## HVO_1187 (START domain protein) in Haloferax volcanii

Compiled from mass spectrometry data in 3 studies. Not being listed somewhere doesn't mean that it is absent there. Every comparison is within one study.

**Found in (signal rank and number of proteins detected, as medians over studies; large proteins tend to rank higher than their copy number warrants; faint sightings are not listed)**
• cultured cells — no. 490 of 2100 (2 studies, 400 to 580)

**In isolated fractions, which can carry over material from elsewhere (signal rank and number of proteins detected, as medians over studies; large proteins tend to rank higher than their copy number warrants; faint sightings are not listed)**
• cultured cells, soluble fraction — no. 290 of 2200 (1 study)
• cultured cells, membranes — no. 550 of 2200 (1 study)